## CHI3L1 – Chitinase-3-like protein 1 in Equus caballus

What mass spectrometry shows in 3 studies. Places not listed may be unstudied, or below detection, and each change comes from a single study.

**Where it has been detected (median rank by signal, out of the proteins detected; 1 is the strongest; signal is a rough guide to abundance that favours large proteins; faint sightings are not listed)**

- articular cartilage [#240 of 3000 (1 study)]
- synovial fluid [#120 of 670 (1 study)]
- deep digital flexor tendon [#1400 of 3900 (1 study)]
- superficial digital flexor tendon [#2600 of 4600 (1 study)]

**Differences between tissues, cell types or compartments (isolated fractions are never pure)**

- Equus caballus | deep digital flexor tendon vs common digital extensor tendon | 5.9× higher (n=19)